Homo sapiens DBNL – Drebrin-like protein (entries 1 to 246 of 1230)

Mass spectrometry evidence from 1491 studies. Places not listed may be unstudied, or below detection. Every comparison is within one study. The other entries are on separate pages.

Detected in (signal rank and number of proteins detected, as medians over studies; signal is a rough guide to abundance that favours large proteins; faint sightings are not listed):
- motor cortex [rank 160 of 3000 (1 study)]
- platelets [rank 180 of 3100 (7 studies, 89 to 340)]
- pancreatic cancer cell lines [rank 200 of 3500 (1 study)]
- naive B cells [rank 200 of 3300 (2 studies, 180 to 220)]
- mature monocyte-derived dendritic cells [rank 220 of 3800 (1 study)]
- mature monocyte-derived dendritic cells (Homo sapiens with human herpesvirus 1) [rank 220 of 3800 (1 study)]
- monocyte-derived mature dendritic cells [rank 230 of 3900 (1 study)]
- spleen [rank 210 of 3200 (1 study)]
- monocyte-derived mature dendritic cells (Homo sapiens with Human alphaherpesvirus 1) [rank 250 of 3900 (1 study)]
- CD8+ T cell clones [rank 220 of 2800 (1 study)]
- pericytes (Homo sapiens with Severe acute respiratory syndrome coronavirus 2) [rank 330 of 6500 (1 study)]
- memory T cells [rank 310 of 5500 (1 study)]
- mature monocyte-derived dendritic cells (Homo sapiens with human herpesvirus 2) [rank 260 of 3800 (1 study)]
- monocyte-derived mature dendritic cells (Homo sapiens with Human alphaherpesvirus 2) [rank 270 of 3900 (1 study)]
- peripheral blood mononuclear cells [rank 330 of 5900 (5 studies, 220 to 690)]
- CD4+CCR6+ T cells [rank 300 of 5000 (1 study)]
- blood platelets [rank 240 of 2600 (4 studies, 98 to 300)]
- naive T cells [rank 350 of 5400 (1 study)]
- pericytes (Homo sapiens with Human immunodeficiency virus 1 with Severe acute respiratory syndrome coronavirus 2) [rank 390 of 6500 (1 study)]
- ABC-1 cells [rank 290 of 3300 (1 study)]
- umbilical cord blood [rank 230 of 2200 (1 study)]
- bronchial epithelial cells (Homo sapiens with Severe acute respiratory syndrome coronavirus 2) [rank 380 of 5400 (1 study)]
- articular chondrocytes [rank 440 of 7200 (1 study)]
- bronchial epithelial cells (Homo sapiens with Severe acute respiratory syndrome-related coronavirus) [rank 380 of 5400 (1 study)]
- B cells [rank 280 of 2900 (3 studies, 170 to 710)]
- blood neutrophils [rank 320 of 3800 (9 studies, middle half 250 to 750)]
- kidney tubules [rank 370 of 5000 (1 study)]
- neutrophils [rank 300 of 3100 (4 studies, 230 to 560)]
- MD55A3 cells [rank 480 of 7700 (1 study)]
- monocytes [rank 300 of 2900 (4 studies, 120 to 970)]
- OCI-Ly1 cells [rank 500 of 7900 (1 study)]
- CD3+ T cells [rank 310 of 3100 (1 study)]
- cartilage chondrocytes [rank 310 of 3100 (1 study)]
- U1 cells (Homo sapiens with Human immunodeficiency virus 1) [rank 460 of 6400 (1 study)]
- leukocytes [rank 170 of 880 (1 study)]
- conventional CD4+ T cells [rank 320 of 3000 (1 study)]
- T cells [rank 360 of 3700 (7 studies, 210 to 700)]
- uterine fluid [rank 290 of 2400 (1 study)]
- B-ALL cells [rank 260 of 1800 (1 study)]
- monocyte-derived dendritic cells [rank 280 of 2100 (1 study)]
- microglia [rank 520 of 7200 (1 study)]
- internal thoracic artery endothelial cells [rank 340 of 3000 (1 study)]
- monocytes (Homo sapiens with Zika virus) [rank 330 of 2800 (1 study)]
- CD34+ hematopoietic stem/progenitor cells [rank 520 of 7000 (1 study)]
- activated CD4+ T cells [rank 370 of 3400 (1 study)]
- chronic lymphocytic leukemia cells [rank 400 of 3800 (3 studies, 320 to 770)]
- iPSC-derived microglia [rank 440 of 4800 (4 studies, 380 to 490)]
- gingival crevicular fluid (Homo sapiens with microbial community) [rank 320 of 2500 (1 study)]
- pancreatic neuroendocrine neoplasm [rank 540 of 7000 (1 study)]
- synovial fibroblasts [rank 410 of 4100 (2 studies, 150 to 680)]
- BeWo b30 cells [rank 410 of 4000 (1 study)]
- thymus [rank 360 of 3100 (1 study)]
- BEAS-2B cells [rank 330 of 2500 (3 studies, 330 to 960)]
- low-grade serous ovarian carcinoma cell lines [rank 490 of 5500 (1 study)]
- skin-derived mast cells [rank 430 of 4100 (1 study)]
- regulatory T cells [rank 370 of 3100 (1 study)]
- Hep3B2.1-7 cells [rank 550 of 6600 (1 study)]
- intermediate monocytes [rank 440 of 4100 (1 study)]
- glomerulus [rank 290 of 1800 (5 studies, 230 to 1100)]
- WM-266-4 cells [rank 340 of 2500 (1 study)]
- PANC-1 and stellate cell co-culture [rank 330 of 2200 (1 study)]
- HEK293A cells [rank 460 of 4400 (1 study)]
- chorionic villus [rank 180 of 680 (1 study)]
- glomeruli [rank 280 of 1600 (3 studies, 230 to 830)]
- lymphoblastoid cells [rank 420 of 3600 (2 studies, 390 to 450)]
- esophagus [rank 410 of 3400 (5 studies, 330 to 1000)]
- induced regulatory T cells [rank 430 of 3500 (1 study)]
- metastatic pancreatic ductal adenocarcinoma tumor [rank 610 of 7000 (1 study)]
- THP-1 cells (Homo sapiens with Mycobacterium marinum) [rank 400 of 3100 (1 study)]
- thoracic aorta [rank 610 of 6800 (1 study)]
- SCC61 cells [rank 430 of 3300 (1 study)]
- glioblastoma tumor [rank 420 of 3100 (1 study)]
- BJ-5ta cells [rank 600 of 6400 (1 study)]
- oral squamous cell carcinoma tissue [rank 310 of 1700 (1 study)]
- CD8+ T cells [rank 360 of 2400 (4 studies, 280 to 1100)]
- myoblasts (Homo sapiens with Zika virus) [rank 430 of 3300 (1 study)]
- Mast97 cells [rank 700 of 8700 (1 study)]
- pancreatic tumor [rank 540 of 5100 (4 studies, 450 to 890)]
- cervix [rank 160 of 460 (1 study)]
- low-density neutrophils [rank 430 of 3200 (1 study)]
- skin organoid epidermis [rank 640 of 7100 (1 study)]
- luminal progenitor cells [rank 590 of 5800 (1 study)]
- HK-2 cells (Homo sapiens with Severe acute respiratory syndrome coronavirus 2) [rank 510 of 4300 (1 study)]
- A-498 cells [rank 570 of 5300 (2 studies, 490 to 640)]
- AML blasts [rank 590 of 5800 (2 studies, 410 to 770)]
- SNU-423 cells [rank 630 of 6600 (1 study)]
- intestine [rank 380 of 2400 (2 studies, 200 to 560)]
- HGEK-16 gingival keratinocytes (Homo sapiens with Aggregatibacter aphrophilus) [rank 450 of 3300 (1 study)]
- esophageal epithelium [rank 390 of 2500 (1 study)]
- CD4+ T cells [rank 410 of 2700 (5 studies, 170 to 1500)]
- MAST109 cells [rank 740 of 8700 (1 study)]
- colon submucosa/wall [rank 440 of 3000 (1 study)]
- leukemic stem/progenitor cells [rank 710 of 7800 (1 study)]
- fibroblasts (Homo sapiens with Murine respirovirus) [rank 680 of 7300 (1 study)]
- HCA2 fibroblasts [rank 360 of 2000 (1 study)]
- mitral valve [rank 350 of 1900 (2 studies, 300 to 390)]
- monocyte-derived macrophages [rank 500 of 3900 (10 studies, middle half 440 to 680)]
- organotypic epidermis [rank 660 of 6700 (1 study)]
- coronary artery smooth muscle cells [rank 490 of 3600 (2 studies, 480 to 500)]
- melanoma tumor [rank 420 of 2700 (1 study)]
- pericytes [rank 660 of 6500 (1 study)]
- outer foreskin [rank 200 of 600 (1 study)]
- NP/inner annulus fibrosus [rank 260 of 990 (1 study)]
- fibroblasts [rank 680 of 6800 (5 studies, 680 to 2300)]
- HFFF2 cells [rank 680 of 6700 (1 study)]
- inner foreskin [rank 200 of 580 (1 study)]
- NB4 cells [rank 590 of 4900 (2 studies, 350 to 840)]
- lymphoma cell lines [rank 810 of 9100 (1 study)]
- SCC13 cells [rank 560 of 4400 (1 study)]
- myoblasts [rank 440 of 2700 (2 studies, 440 to 450)]
- retinal pigment epithelium [rank 720 of 7100 (1 study)]
- tumor [rank 680 of 6200 (1 study)]
- HGEK-16 gingival keratinocytes (Homo sapiens with Aggregatibacter aphrophilus with Aggregatibacter actinomycetemcomitans) [rank 500 of 3300 (1 study)]
- SK-N-SH cells (Homo sapiens with Severe acute respiratory syndrome coronavirus 2) [rank 590 of 4600 (1 study)]
- SH-SY5Y cells [rank 730 of 7100 (16 studies, middle half 650 to 940)]
- MV4-11 cells [rank 700 of 6300 (6 studies, 300 to 930)]
- dorsolateral prefrontal cortex [rank 470 of 2800 (1 study)]
- Mono-Mac-6 cells [rank 680 of 6000 (1 study)]
- femoral artery [rank 540 of 3600 (1 study)]
- PL-21 cells [rank 670 of 5700 (1 study)]
- EBC-1 cells [rank 630 of 5000 (2 studies, 570 to 690)]
- mobilized peripheral blood CD34+ cells [rank 820 of 8300 (1 study)]
- EOL-1 cells [rank 690 of 5900 (1 study)]
- LX-2 cells [rank 780 of 7300 (2 studies, 580 to 970)]
- NCI-H1650 cells [rank 530 of 3300 (1 study)]
- KG-1a cells [rank 700 of 6000 (1 study)]
- mesangial cells [rank 750 of 6800 (1 study)]
- MM.1S cells [rank 690 of 5600 (8 studies, middle half 510 to 760)]
- N/TERT keratinocytes [rank 630 of 4700 (1 study)]
- dermal lymphatic endothelial cells [rank 630 of 4600 (1 study)]
- IMR-90 cells [rank 800 of 7500 (1 study)]
- MM6 cells [rank 710 of 5900 (1 study)]
- U251 cells [rank 680 of 5400 (3 studies, 520 to 1700)]
- HGEK-16 gingival keratinocytes [rank 520 of 3100 (1 study)]
- cancer-associated fibroblasts [rank 760 of 6700 (2 studies, 710 to 820)]
- urinary bladder [rank 630 of 4600 (1 study)]
- glioblastoma stem cells [rank 540 of 3400 (1 study)]
- ML-2 cells [rank 710 of 5800 (1 study)]
- 3D bone model [rank 540 of 3300 (1 study)]
- JJN-3 cells [rank 860 of 8400 (1 study)]
- tear fluid and conjunctival cells [rank 310 of 1100 (1 study)]
- OCI-AML5 cells [rank 730 of 5900 (1 study)]
- tumor interstitial fluid [rank 350 of 1400 (2 studies, 250 to 460)]
- dental pulp stem cells [rank 630 of 4400 (1 study)]
- placental villi [rank 550 of 3200 (1 study)]
- bronchial epithelial cells [rank 590 of 3700 (3 studies, 380 to 850)]
- CaOV3 cells [rank 690 of 5000 (1 study)]
- JeKo-1 cells [rank 720 of 5500 (1 study)]
- iPSC-derived retinal pigment epithelium [rank 850 of 7600 (1 study)]
- KCNR cells [rank 920 of 8700 (1 study)]
- iPSC-derived macrophages [rank 660 of 4500 (4 studies, 480 to 820)]
- bone marrow mesenchymal stem cells [rank 620 of 4000 (3 studies, 380 to 1300)]
- endothelial cells [rank 650 of 4300 (1 study)]
- double-positive cells [rank 750 of 5800 (1 study)]
- coronary artery endothelial cells [rank 620 of 3900 (4 studies, 260 to 980)]
- gingival crevicular fluid [rank 300 of 880 (1 study)]
- HaCaT cells (Homo sapiens with Human alphaherpesvirus 1) [rank 760 of 5800 (1 study)]
- midbrain organoids [rank 660 of 4400 (2 studies, 640 to 680)]
- HMy2.C1R cells [rank 880 of 7700 (1 study)]
- OPM-2 cells [rank 910 of 8100 (1 study)]
- THP-1 cells [rank 670 of 4400 (20 studies, middle half 510 to 810)]
- DKFZ-BT66 cells [rank 760 of 5700 (1 study)]
- Panc-1 cells [rank 760 of 5600 (8 studies, middle half 700 to 830)]
- AsPC-1 cells [rank 640 of 4000 (3 studies, 450 to 710)]
- ascending colon [rank 480 of 2300 (1 study)]
- peripheral blood leukocytes [rank 650 of 4100 (1 study)]
- skin fibroblasts [rank 630 of 3800 (9 studies, middle half 380 to 680)]
- AML cells [rank 780 of 5800 (4 studies, 610 to 1800)]
- mammary xenograft tumor (Homo sapiens with Mus musculus) [rank 920 of 8100 (1 study)]
- MOLT-4 cells [rank 770 of 5600 (2 studies, 420 to 1100)]
- RC-K8 cells [rank 910 of 7800 (1 study)]
- lung tumor [rank 710 of 4700 (5 studies, 620 to 1200)]
- kidney endothelial cells [rank 950 of 8500 (1 study)]
- iPSC-derived astrocytes (Homo sapiens with JC polyomavirus) [rank 900 of 7600 (1 study)]
- liver endothelial cells [rank 950 of 8400 (1 study)]
- KMS-34 cells [rank 710 of 4700 (1 study)]
- THP-1 cells (Homo sapiens with Semliki Forest virus) [rank 730 of 4900 (1 study)]
- SKM-1 cells [rank 810 of 6000 (1 study)]
- brain endothelial cells [rank 960 of 8500 (1 study)]
- Calu-3 cells (Homo sapiens with Severe acute respiratory syndrome coronavirus 2) [rank 900 of 7400 (4 studies, 820 to 990)]
- pluripotent stem cell-derived neurons [rank 670 of 4100 (1 study)]
- H9 embryonic stem cells [rank 710 of 4600 (1 study)]
- nucleus pulposus [rank 300 of 830 (1 study)]
- WPMY-1 cells [rank 580 of 3100 (1 study)]
- liver metastasis [rank 880 of 7000 (1 study)]
- RCC4 cells [rank 840 of 6300 (1 study)]
- HGEK-16 gingival keratinocytes (Homo sapiens with Aggregatibacter actinomycetemcomitans) [rank 610 of 3300 (1 study)]
- placental villi (Homo sapiens with Zika virus) [rank 600 of 3200 (1 study)]
- SK-N-BE(2)-C cells [rank 730 of 4700 (1 study)]
- AGS cells [rank 770 of 5300 (3 studies, 730 to 790)]
- OKF6/TERT1 cells [rank 680 of 4100 (1 study)]
- oral squamous cell carcinoma [rank 720 of 4600 (1 study)]
- SNU-387 cells [rank 850 of 6300 (2 studies, 700 to 1000)]
- WI-38 cells [rank 540 of 2500 (1 study)]
- WM239A cells [rank 910 of 7200 (1 study)]
- SD-1 cells [rank 810 of 5700 (1 study)]
- lung endothelial cells [rank 1000 of 8500 (1 study)]
- iPSC-derived cortical neurons [rank 800 of 5500 (2 studies, 500 to 1100)]
- SIG-M5 cells [rank 830 of 5800 (1 study)]
- TIG-3 cells [rank 890 of 6700 (1 study)]
- epithelium overlying fibroblastic foci [rank 550 of 2500 (1 study)]
- hippocampus [rank 700 of 4100 (4 studies, 480 to 2000)]
- neurons [rank 830 of 5800 (1 study)]
- cortical organoids [rank 760 of 4800 (5 studies, 590 to 840)]
- premotor cortex [rank 670 of 3700 (1 study)]
- hTERT RPE-1 cells [rank 930 of 7100 (3 studies, 580 to 1200)]
- THP-1 macrophages [rank 620 of 3200 (11 studies, middle half 540 to 640)]
- sonicate fluid [rank 580 of 2700 (1 study)]
- cardiac endothelial cells [rank 1000 of 8400 (1 study)]
- epidermis of skin equivalent [rank 670 of 3700 (1 study)]
- HaCaT cells [rank 630 of 3200 (8 studies, middle half 540 to 740)]
- head and neck squamous cell carcinoma tumor [rank 1100 of 9200 (1 study)]
- bone marrow plasma cells [rank 780 of 4900 (2 studies, 590 to 970)]
- MOLT-16 cells [rank 640 of 3400 (1 study)]
- HLE-B3 cells [rank 760 of 4600 (1 study)]
- peripheral blood leukemia cells [rank 840 of 5600 (3 studies, 830 to 900)]
- carotid artery [rank 520 of 2200 (1 study)]
- white blood cells [rank 520 of 2100 (2 studies, 140 to 890)]
- CD8+ CAR-T cells [rank 900 of 6400 (1 study)]
- HUVEC-CS cells [rank 870 of 5900 (1 study)]
- KARPAS-45 cells [rank 660 of 3400 (1 study)]
- SNU-C5 cells (Homo sapiens with Escherichia coli) [rank 1100 of 9100 (1 study)]
- HBEC3-KT cells [rank 780 of 4600 (1 study)]
- MOLM-13 cells [rank 800 of 4800 (4 studies, 620 to 980)]
- LP-1 cells [rank 1000 of 8100 (1 study)]
- iPSC-derived myoblasts [rank 870 of 5700 (1 study)]
- lung [rank 640 of 3100 (9 studies, middle half 590 to 730)]
- synovial membrane [rank 960 of 7000 (1 study)]
- aortic smooth muscle cells [rank 840 of 5300 (1 study)]
- aortic endothelial cells [rank 910 of 6100 (2 studies, 880 to 930)]
- KGN cells [rank 740 of 4100 (3 studies, 520 to 900)]
- kidney cortex [rank 700 of 3600 (2 studies, 480 to 910)]
- Jurkat cells [rank 880 of 5600 (19 studies, middle half 810 to 1300)]
- metastatic tumor [rank 530 of 2100 (1 study)]
- AC16 cells (Homo sapiens with Severe acute respiratory syndrome coronavirus 2) [rank 770 of 4400 (1 study)]
- blood outgrowth endothelial cells [rank 1100 of 8300 (1 study)]
- SiHa cells (Homo sapiens with Human papillomavirus type 16) [rank 730 of 3900 (1 study)]
- teratoma [rank 680 of 3400 (1 study)]
- Ishikawa cells [rank 860 of 5400 (2 studies, 850 to 870)]
- SNU-C5 cells [rank 1000 of 8000 (1 study)]
- SW1990 cells [rank 980 of 7000 (1 study)]
- colon cancer cells [rank 920 of 6100 (1 study)]
- LS180 cells [rank 1200 of 11000 (1 study)]
- bone marrow mesenchymal progenitor cells [rank 700 of 3500 (1 study)]
- intrahepatic cholangiocarcinoma cell lines [rank 610 of 2700 (1 study)]
- cerebral organoids [rank 880 of 5400 (9 studies, middle half 690 to 1100)]